## Mus musculus Tuba1c, Tubulin alpha-1C chain

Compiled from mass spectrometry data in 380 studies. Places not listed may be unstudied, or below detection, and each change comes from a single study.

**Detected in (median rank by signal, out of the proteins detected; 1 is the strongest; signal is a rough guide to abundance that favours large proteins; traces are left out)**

  midbrain [rank 2 of 5100 (1 study)]
  calvarial osteoblasts [rank 6 of 4800 (1 study)]
  C2C12 cells [rank 9 of 7200 (1 study)]
  oocytes and preimplantation embryos [rank 6 of 2600 (1 study)]
  ML-1 cells [rank 10 of 7000 (1 study)]
  morula [rank 7 of 3300 (3 studies, 6 to 1300)]
  γδT17 cells [rank 10 of 6100 (1 study)]
  somites [rank 12 of 7500 (1 study)]
  anterior presomitic mesoderm [rank 15 of 7500 (1 study)]
  posterior presomitic mesoderm [rank 16 of 7400 (1 study)]
  activated T cells [rank 9 of 2300 (1 study)]
  immortalized macrophages [rank 14 of 4900 (1 study)]
  oocytes [rank 12 of 3600 (5 studies, 7 to 1400)]
  blastocyst [rank 9 of 2000 (3 studies, 8 to 20)]
  small intestine [rank 17 of 6900 (1 study)]
  8-cell embryo [rank 11 of 2400 (3 studies, 8 to 2400)]
  ovary [rank 22 of 6900 (2 studies, 12 to 32)]
  pancreatic cancer organoids [rank 19 of 5100 (1 study)]
  gonadal white adipocytes [rank 24 of 7600 (1 study)]
  E0771 cells [rank 22 of 6000 (1 study)]
  spinal cord macrophages [rank 26 of 8400 (1 study)]
  pluripotent stem cells [rank 24 of 7000 (1 study)]
  T-cell blasts [rank 19 of 4100 (1 study)]
  2-cell embryo [rank 13 of 1800 (2 studies, 9 to 17)]
  CGR8 cells [rank 24 of 6000 (1 study)]
  germinal vesicle oocytes [rank 19 of 3800 (2 studies, 12 to 26)]
  visceral adipose tissue [rank 30 of 8700 (1 study)]
  metaphase II oocytes [rank 13 of 1600 (1 study)]
  1-cell embryo [rank 16 of 2000 (2 studies, 10 to 21)]
  mast cells [rank 29 of 6600 (1 study)]
  liver sinusoidal endothelial cells [rank 29 of 6500 (1 study)]
  cortical thymic epithelial cells [rank 22 of 2900 (1 study)]
  subcutaneous adipose tissue [rank 38 of 8700 (1 study)]
  stomach [rank 36 of 7700 (1 study)]
  IMG microglial cells [rank 36 of 7700 (2 studies, 9 to 64)]
  4-cell embryo [rank 19 of 2000 (3 studies, 9 to 1400)]
  gastric epithelial cells [rank 29 of 4400 (1 study)]
  colon [rank 32 of 3700 (6 studies, 19 to 810)]
  pancreatic epithelial cells [rank 39 of 5400 (1 study)]
  subcutaneous white adipose tissue [rank 47 of 6900 (2 studies, 26 to 68)]
  bone marrow-derived macrophages (Mus musculus with Mycobacterium avium) [rank 27 of 2100 (1 study)]
  GT1-7 cells [rank 37 of 3700 (1 study)]
  activated CD4+ T cells [rank 44 of 4600 (2 studies, 35 to 53)]
  BMA3.1A7 cells [rank 49 of 5500 (1 study)]
  periodontal ligament [rank 15 of 500 (1 study)]
  neural progenitor cells [rank 56 of 6300 (1 study)]
  lung adenocarcinoma cells [rank 53 of 5500 (1 study)]
  colon (Mus musculus with Citrobacter rodentium) [rank 55 of 4700 (1 study)]
  pancreatic cancer cells [rank 68 of 7100 (1 study)]
  aorta [rank 43 of 1900 (3 studies, 24 to 220)]
  tendon [rank 48 of 2300 (1 study)]
  jejunum [rank 96 of 7600 (2 studies, 89 to 100)]
  full-grown oocytes [rank 71 of 3200 (2 studies, 26 to 120)]
  peritoneal exudate cells [rank 90 of 4700 (1 study)]
  fibroblasts [rank 120 of 7900 (1 study)]
  hepatoma cells [rank 130 of 8600 (1 study)]
  microglia [rank 110 of 6100 (6 studies, 12 to 5500)]
  nucleus accumbens [rank 94 of 3400 (2 studies, 4 to 180)]
  lacrimal gland [rank 66 of 1500 (1 study)]
  brown adipose tissue [rank 140 of 6000 (5 studies, 130 to 340)]
  immortalized bone marrow-derived macrophages [rank 130 of 4400 (5 studies, 14 to 1400)]
  peritoneal mast cells [rank 140 of 4700 (1 study)]
  rod photoreceptors [rank 72 of 1100 (1 study)]
  J774A.1 cells [rank 130 of 3200 (2 studies, 65 to 200)]
  intestinal epithelial cells [rank 200 of 7300 (1 study)]
  hypothalamus [rank 200 of 6300 (3 studies, 25 to 2000)]
  cecal submucosal edema [rank 120 of 2100 (1 study)]
  Hepa 1-6 cells [rank 220 of 6100 (2 studies, 21 to 410)]
  round spermatids [rank 250 of 5200 (1 study)]
  astrocytes [rank 280 of 6400 (2 studies, 29 to 530)]
  quadriceps muscle [rank 210 of 3100 (1 study)]
  liver [rank 270 of 4600 (60 studies, middle half 120 to 710)]
  tear fluid [rank 130 of 1100 (1 study)]
  forepaw [rank 270 of 3500 (1 study)]
  blood myeloid cells [rank 380 of 6000 (1 study)]
  spleen [rank 380 of 6100 (7 studies, 25 to 2300)]
  intestine [rank 340 of 4500 (3 studies, 79 to 1100)]
  neocortex [rank 400 of 5100 (1 study)]
  back skin [rank 340 of 3600 (1 study)]
  testis [rank 500 of 7800 (4 studies, 15 to 1800)]
  Hoxb8 progenitor cells [rank 420 of 4800 (1 study)]
  kidney medullary cells [rank 420 of 4200 (1 study)]
  BV-2 cells [rank 590 of 7100 (2 studies, 17 to 1200)]
  thymus [rank 650 of 7800 (3 studies, 16 to 1400)]
  bone marrow-derived dendritic cells [rank 420 of 3200 (1 study)]
  Hoxb8-derived neutrophils [rank 460 of 3900 (1 study)]
  glomerulus [rank 610 of 6300 (3 studies, 38 to 3200)]
  mammary tumor cells [rank 410 of 2800 (2 studies, 120 to 700)]
  NIH-3T3 cells [rank 560 of 4300 (7 studies, 13 to 2400)]
  mini-oocytes [rank 670 of 6000 (1 study)]
  CD8+ T cells [rank 680 of 6100 (8 studies, middle half 110 to 990)]
  iKras PDAC cells [rank 660 of 5100 (1 study)]
  kidney glomerulus [rank 860 of 8800 (1 study)]
  embryonic fibroblasts [rank 670 of 5000 (19 studies, middle half 34 to 1400)]
  Hoxb8-derived macrophages [rank 680 of 5100 (2 studies, 50 to 1300)]
  gastruloids [rank 730 of 5500 (1 study)]
  MII oocytes [rank 620 of 3800 (4 studies, 9 to 1300)]
  muscle stem cells [rank 800 of 5900 (2 studies, 9 to 1600)]
  RAW264.7 cells [rank 760 of 5300 (3 studies, 99 to 1100)]
  cytotoxic T cells [rank 850 of 6600 (5 studies, 450 to 1300)]
  muscle [rank 620 of 3500 (1 study)]
  bone marrow-derived macrophages [rank 790 of 5600 (10 studies, middle half 38 to 1800)]
  osteoclasts [rank 670 of 3400 (1 study)]
  spleen T cells [rank 680 of 3300 (1 study)]
  intestinal organoids [rank 780 of 4400 (2 studies, 32 to 1500)]
  pancreatic islets [rank 1000 of 7200 (2 studies, 53 to 2000)]
  Th17 cells [rank 820 of 4600 (2 studies, 110 to 1500)]
  fetal liver HSPCs [rank 760 of 3800 (1 study)]
  blood plasma [rank 390 of 960 (2 studies, 230 to 550)]
  late 2-cell embryo [rank 910 of 5200 (2 studies, 590 to 1200)]
  bone marrow neutrophils [rank 790 of 3700 (2 studies, 91 to 1500)]
  Pfa1 cells [rank 840 of 4100 (1 study)]
  embryonic stem cells [rank 940 of 5000 (20 studies, middle half 35 to 2200)]
  J774A.1 cells (Mus musculus with Mycobacterium smegmatis) [rank 270 of 390 (1 study)]
  small cell lung cancer cells [rank 1000 of 5700 (1 study)]
  heart left ventricle [rank 900 of 4200 (3 studies, 450 to 1800)]
  kidney [rank 1000 of 5100 (13 studies, middle half 230 to 2400)]
  mIMCD-3 cells [rank 1000 of 5100 (2 studies, 20 to 2100)]
  AML12 cells [rank 1100 of 5600 (2 studies, 11 to 2200)]
  late 1-cell embryo [rank 1100 of 5200 (2 studies, 760 to 1400)]
  reprogrammed hepatocytes [rank 940 of 3800 (1 study)]
  C2C12 myotubes [rank 1100 of 5400 (2 studies, 840 to 1400)]
  cortical GFP-negative cells [rank 970 of 3900 (2 studies, 620 to 1300)]
  CLU177 cells [rank 1000 of 4100 (1 study)]
  leukemia stem cells [rank 1200 of 6100 (2 studies, 39 to 2400)]
  B cells [rank 1400 of 6800 (2 studies, 16 to 2700)]
  reticulocytes [rank 840 of 2500 (1 study)]
  hepatocytes [rank 1300 of 5300 (4 studies, 73 to 2700)]
  lung tumor [rank 1300 of 5000 (2 studies)]
  muscle satellite cells [rank 960 of 2700 (1 study)]
  primary hepatocytes [rank 1300 of 4900 (2 studies, 220 to 2400)]
  KPK cells [rank 1100 of 3700 (1 study)]
  Y1 cells [rank 1200 of 3400 (1 study)]
  lung fibroblasts [rank 1700 of 7100 (1 study)]
  Ba/F3 cells [rank 1300 of 3900 (2 studies, 870 to 1800)]
  RIL-175 cells [rank 930 of 1900 (1 study)]
  MutuDC cells [rank 1700 of 6400 (1 study)]
  natural killer cells [rank 1500 of 4600 (2 studies, 1400 to 1600)]
  colon epithelial cells [rank 1600 of 4700 (5 studies, 180 to 3900)]
  brain endothelial cells [rank 1600 of 4900 (2 studies, 1400 to 1900)]
  epididymal white adipose tissue [rank 1900 of 6200 (3 studies, 49 to 2500)]
  CD4+ T cells [rank 2000 of 6600 (4 studies, 1200 to 3300)]
  lung neutrophils [rank 1500 of 3800 (1 study)]
  pancreas [rank 2400 of 7400 (2 studies, 130 to 4600)]
  lung [rank 2400 of 6600 (7 studies, 19 to 3900)]
  cultured hippocampal neurons [rank 2000 of 4400 (1 study)]
  cultured microglia [rank 2600 of 7000 (1 study)]
  sublingual gland [rank 1900 of 3900 (1 study)]
  lineage-negative bone marrow cells [rank 2000 of 4000 (1 study)]
  Pfa1 embryonic fibroblasts [rank 1700 of 2800 (1 study)]
  Hoxb8-FL cells [rank 1600 of 2600 (1 study)]
  KP-1 cells [rank 2000 of 3600 (1 study)]
  preosteoclasts [rank 2500 of 5600 (1 study)]
  submandibular gland [rank 2200 of 3900 (1 study)]
  thalamus [rank 3400 of 8800 (1 study)]
  embryo head [rank 3300 of 7400 (1 study)]
  skin fibroblasts [rank 2900 of 5400 (1 study)]
  alveolar macrophages [rank 2600 of 4000 (1 study)]
  blood progenitor cells [rank 3700 of 8300 (1 study)]
  spinal cord stem cell cultures [rank 3600 of 7700 (1 study)]
  ileum [rank 3500 of 6100 (1 study)]
  Th2 cells [rank 3900 of 7200 (1 study)]
  lymph node T cells [rank 3900 of 7000 (1 study)]
  proximal colon [rank 3700 of 5900 (1 study)]
  LLC cells [rank 3600 of 5500 (1 study)]
  distal colon [rank 3800 of 6000 (1 study)]
  B16 cells [rank 3700 of 5600 (1 study)]
  kidney tubules [rank 3900 of 6100 (2 studies, 3400 to 4300)]
  peritoneal macrophages [rank 4200 of 6800 (1 study)]
  cardiomyocytes [rank 3800 of 5500 (1 study)]
  colon epithelium (Mus musculus with Citrobacter rodentium) [rank 4300 of 6300 (1 study)]
  B16-F10 cells [rank 4800 of 7400 (1 study)]

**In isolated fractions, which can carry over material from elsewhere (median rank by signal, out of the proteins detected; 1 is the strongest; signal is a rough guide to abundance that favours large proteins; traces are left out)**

  hippocampus, cytosol [rank 2 of 7800 (1 study)]
  cerebral cortex, cytosol [rank 3 of 8200 (1 study)]
  cerebral cortex, synaptosomes [rank 5 of 8100 (1 study)]
  C2C12 cells, cytoplasm [rank 5 of 6900 (1 study)]
  striatum, synaptosomes [rank 6 of 7800 (1 study)]
  GT1-7 cells, light organelle pellet [rank 7 of 3500 (1 study)]
  C2C12 cells, nucleus [rank 12 of 5800 (1 study)]
  hippocampus, synaptosomes [rank 15 of 5600 (2 studies, 3 to 27)]
  GT1-7 cells, mitochondria [rank 14 of 3400 (1 study)]
  lung, nuclear extract [rank 21 of 7400 (1 study)]
  brain endothelial cells, extracellular vesicles [rank 18 of 4900 (1 study)]
  hepatocytes, culture medium [rank 16 of 1400 (1 study)]
  TKE2 cells, extracellular vesicles [rank 16 of 1200 (1 study)]
  kidney, nuclear extract [rank 43 of 7200 (1 study)]
  gonadal white adipocytes, culture medium [rank 60 of 6900 (1 study)]
  MH-S cells, extracellular vesicles [rank 51 of 4300 (1 study)]
  liver, nuclear extract [rank 73 of 6500 (1 study)]
  4T1 cells, extracellular vesicles [rank 32 of 1100 (1 study)]
  cancer-associated fibroblasts, culture medium [rank 82 of 3400 (1 study)]
  T-cell blasts, T-cell immunological synaptosomes [rank 82 of 3300 (1 study)]
  pluripotent stem cells, chromatin [rank 120 of 5600 (1 study)]
  embryonic stem cells, nucleus [rank 110 of 3600 (2 studies, 13 to 200)]
  liver, extracellular matrix [rank 100 of 2800 (1 study)]
  macrophages, ribosomes [rank 89 of 1400 (1 study)]
  liver, membranes [rank 150 of 3500 (1 study)]
  brain, mitochondria [rank 160 of 3100 (1 study)]
  skeletal muscle, insoluble fraction [rank 160 of 1800 (1 study)]
  skeletal muscle, soluble fraction [rank 240 of 3100 (1 study)]
  T-cell blasts, exosomes [rank 250 of 3100 (1 study)]
  liver, post-nuclear supernatant [rank 300 of 3800 (1 study)]
  cytotoxic T cells, extracellular vesicles [rank 240 of 1500 (1 study)]
  bone marrow-derived macrophages, extracellular vesicles [rank 240 of 830 (1 study)]
  neocortex, 80S ribosomes [rank 460 of 2200 (1 study)]
  bone marrow-derived macrophages, culture medium [rank 340 of 1200 (1 study)]
  embryonic stem cells, chromatin [rank 580 of 3400 (3 studies, 48 to 650)]
  pancreatic cancer cells, culture medium [rank 590 of 2800 (1 study)]
  embryonic fibroblasts, cytoplasm [rank 580 of 2000 (1 study)]
  liver, mitochondria [rank 620 of 2200 (1 study)]
  pancreas, soluble fraction [rank 890 of 4000 (1 study)]

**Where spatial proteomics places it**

  cytoplasm [liver]

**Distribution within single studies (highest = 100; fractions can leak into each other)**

  lung 100, thymus 85, spleen 28, kidney 28
  late 2-cell embryo 100, MII oocytes 98, late 1-cell embryo 87, 4-cell embryo 82, down to blastocyst 2
  BV-2 cells 100, cultured microglia 28, microglia 5
  fractions of neural stem cells: cytosol 100, whole 62, nucleus 23
  fractions of 4T1 cells: large extracellular vesicles 100, blebbisomes 94, small extracellular vesicles 70, 2800 g pellet 50, down to motile vesicles 9

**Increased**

  anti-IgM (40 h) vs naive — B cells purified from lymph nodes of adult C57BL/6 mice — 1.8x (n=3)
  anti-IgM + anti-CD40 (40 h) vs naive — B cells purified from lymph nodes of adult C57BL/6 mice — 1.8x (n=3)
  anti-IgM + anti-CD40 + IL-4 (40 h) vs naive — B cells purified from lymph nodes of adult C57BL/6 mice — 1.6x (n=3)
  lysolecithin lesion at 7 dpi vs no injection — corpus callosum of mice — quantified only in 7 dpi (n=4)
  day 3 vs day 0 of reprogramming, CYLD-deficient — mouse embryonic fibroblasts and early iPSC colonies during reprogramming with Yamanaka factors — 2x (n=3)
  Ctu1 knockout vs control, both with 50 nM rapamycin — mouse EPP2 pancreatic cancer cells with doxycycline-induced Cas9 — 1.5x (n=5)
  heterozygous Chchd10 mutant knock-in vs wild type — heart tissue of mice — 2.8x (n=4)
  AAV wild-type Rbm20 vs PBS, in wild-type mice — hearts of mice — 1.7x (n=4)
  Rbm20-R636Q homozygous (DCM) vs wild type, both given PBS — hearts of mice — 1.4x (n=4)
  cardiomyocyte Rhot1/2 knockout vs control, at 4 weeks of age — left ventricular heart tissue of mice with cardiomyocyte-selective Rhot1/2 deletion or controls — 1.3x (n=6)
  CpG vs mock — MutuDC dendritic cell line from mouse — 1.5x (n=3)
  postnatal day 5 vs day 2 — oocytes isolated from mouse ovaries — 3.1x (n=6)
  postnatal day 10 vs day 5 — oocytes isolated from mouse ovaries — 1.5x (n=6)
  postnatal day 15 vs day 10 — oocytes isolated from mouse ovaries — 1.5x (n=6)
  24 h 2D culture of primary hepatocytes vs whole liver — primary hepatocytes isolated from liver of adult male C57BL/6NTac mice and 2D-cultured vs liver of adult male C57BL/6NTac mice — 2.5x (n=8)
  Pkp2 conditional knockout vs control — right ventricle of mice — 1.7x (n=5)
  high-fat diet in low responders vs control diet — subcutaneous white adipose tissue of adult male C57BL/6 mice — 1.6x (n=5)

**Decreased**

  Eif4a1 knockout vs wild type — splenic B cells from Cd23-cre mice activated for 24 h on CD40L-expressing feeder cells with IL-4 — 2.5x (n=3)
  blastocyst vs full-grown oocyte — blastocysts from C57BL/6J female x PWK/PhJ male mice, cultured in vitro from 8-cell embryos vs full-grown oocytes of C57BL/6J female mice — 2x (n=2)
  M1 polarisation vs M0, wild-type macrophages — conditioned medium (secretome) of cultured wild-type mouse bone marrow-derived macrophages — 1.7x (n=4)
  wild-type C. rodentium-attached cells (6 dpi) vs uninfected — EpCAM+ colonic epithelial cells sorted from distal colon of C57BL/6 mice — 2.1x (n=3)
  CRM12 C. rodentium-attached cells (6 dpi) vs uninfected — EpCAM+ colonic epithelial cells sorted from distal colon of C57BL/6 mice — 2x (n=3)
  24 h of epiblast-like cell induction vs untreated — mouse embryonic stem cells (E14TG2a) differentiated towards epiblast-like cells — 1.9x (n=4)
  48 h of epiblast-like cell induction vs untreated — mouse embryonic stem cells (E14TG2a) differentiated towards epiblast-like cells — 1.8x (n=4)
  72 h of epiblast-like cell induction vs untreated — mouse embryonic stem cells (E14TG2a) differentiated towards epiblast-like cells — 1.6x (n=4)
  epiblast-like stem cells (72 h) vs 2iL ground state — mouse E14Tg2a embryonic stem cells — 1.8x (n=3)
  2iL to serum/LIF for 3 days vs 2iL — mouse E14Tg2a embryonic stem cells — 1.5x (n=3)
  Bud23 knockout (Mck-Cre) vs Cre-negative littermate control — hearts of 26-day-old Bud23 fl/fl mice — 1.7x (n=3)
  wild-type Citrobacter rodentium infection vs uninfected — intestinal epithelial cells isolated from the colon of mice — 1.3x (n=2)
  DEN-induced tumor vs saline-treated liver — mitochondria isolated from liver of adult C3H/HeJ mice — 1.5x (n=8)
  4F mini-oocytes (day 21) vs in vivo fully grown oocytes — oocyte-like cells (mini-oocytes) induced in culture from mouse embryonic stem cells vs fully grown oocytes collected from ovaries of mice — 8.1x (n=3)
  8F mini-oocytes (day 21) vs in vivo fully grown oocytes — oocyte-like cells (mini-oocytes) induced in culture from mouse embryonic stem cells vs fully grown oocytes collected from ovaries of mice — 6.1x (n=3)
  E17 vs E15.5 — polysome fraction from neocortex of CD-1 mice — 2.2x (n=3)
  valinomycin with oleic acid vs valinomycin alone — mouse NIH-3T3 fibroblasts — 12x (n=3)

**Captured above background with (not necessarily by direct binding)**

  Anxa1-Cre APEX2 pull-down vs Cre-negative control, Lrrk2 G2019S vehicle — streptavidin pull-downs of APEX2-biotinylated proteins from the substantia nigra pars compacta of adult mice with Anxa1-Cre-targeted dopamine neurons — quantified only in G2019S vehicle (n=3)

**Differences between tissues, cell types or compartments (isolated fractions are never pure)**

  MoVes vs small EVs — extracellular vesicles from mouse 4T1 breast cancer cells — 7x lower (n=3)
  MoVes vs large EVs — extracellular vesicles from mouse 4T1 breast cancer cells — 13x lower (n=3)
  isolated brain endothelial cells vs full brain tissue — Mus musculus — quantified only in Brain endothelial cells (n=4)
  GFP-positive interneurons vs GFP-negative cells, both from sham mice — Mus musculus — quantified only in Sham GFP- (n=6)
  GFP-positive interneurons vs GFP-negative cells, both sham — Mus musculus — quantified only in GFP- sham (n=6)
  lung vs kidney — Mus musculus — 2.8x higher (n=3)
  lung vs liver, ZT7 — Mus musculus nuclear extract — 1.8x higher (n=3)
  nucleus vs whole cell input — mouse neural stem cells — 2.6x lower (n=4)
  nucleus vs cytosol — mouse neural stem cells — 4.3x lower (n=4)
  pDC vs cDC1 — Mus musculus — 3x lower (n=4)
  pDC vs cDC2 — Mus musculus — 1.5x lower (n=4)
  TIS vs parental cell lysate — Mus musculus T-cell blasts — 1.8x lower (n=3)
  exosomes vs parental cell lysate — Mus musculus T-cell blasts — 4.7x lower (n=3)
  TIS vs parental cell lysate — Mus musculus T-cell blasts — 2.7x lower (n=3)
  exosomes vs parental cell lysate — Mus musculus T-cell blasts — 1.6x lower (n=3)
  thymus vs spleen — Mus musculus — 2.6x higher (n=3)

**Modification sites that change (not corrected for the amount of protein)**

  S48 phosphorylation (P68373): HBSS starvation (1 h) vs fed DMEM, in ULK1-re-expressing cells — ULK1/ULK2 double knockout mouse embryonic fibroblasts — 1.7x higher (n=5)
  Y432 phosphotyrosine (P68373): Fgfr2 lacking exon 18 vs full-length Fgfr2 — mouse NMuMG mammary epithelial cells stably expressing the indicated construct — quantified only in Fgfr2-dE18 (n=3)